== Pseudomonas putida Thioesterase putative domain-containing protein (PP_0262) ==

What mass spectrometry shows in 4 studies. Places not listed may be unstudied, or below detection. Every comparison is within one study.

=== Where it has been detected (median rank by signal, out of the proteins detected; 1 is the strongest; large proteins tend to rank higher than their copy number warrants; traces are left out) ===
cultured cells	no. 1700 of 2600 (3 studies, 1600 to 2000)

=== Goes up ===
CRISPRi PP_0751+PP_2136 vs control strain — Pseudomonas putida KT2440 CRISPRi strains engineered for isoprenol production — 2.2× (n=3)

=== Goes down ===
0.5 uM PQQ vs DMSO, start-phase culture — Pseudomonas putida KT2440 cells — 1.7× (n=4)
50 uM PQQ vs DMSO, start-phase culture — Pseudomonas putida KT2440 cells — 2.9× (n=4)